A0A1D5PN47 Histone deacetylase 10, Gallus gallus

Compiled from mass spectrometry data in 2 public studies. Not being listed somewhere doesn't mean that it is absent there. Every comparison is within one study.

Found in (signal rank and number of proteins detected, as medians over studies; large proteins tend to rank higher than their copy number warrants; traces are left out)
* midbrain  #1600 of 5800 (1 study)
* chondrogenic micromass culture  #3300 of 5900 (1 study)

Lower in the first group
* day 15 vs day 1 of chondrogenic culture [chondrogenic micromass cultures from chicken embryonic limb bud chondroprogenitor cells]: 2.8-fold (n=3)
* day 6 vs day 1 of chondrogenic culture [chondrogenic micromass cultures from chicken embryonic limb bud chondroprogenitor cells]: 1.7-fold (n=3)